PA2G4 (Peptidase M24 domain-containing protein), Felis catus [M3WLH5]

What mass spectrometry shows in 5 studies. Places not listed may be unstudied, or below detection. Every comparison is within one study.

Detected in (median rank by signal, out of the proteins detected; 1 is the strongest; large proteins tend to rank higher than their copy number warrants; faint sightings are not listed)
blood serum | rank 340 of 1600 (1 study)
oocytes | rank 880 of 3200 (1 study)
brain | rank 670 of 1300 (1 study)
renal cortex | rank 1000 of 2600 (1 study)
skeletal muscle | rank 910 of 2100 (1 study)
renal medulla | rank 1100 of 2400 (1 study)
connective tissue | rank 1000 of 1800 (1 study)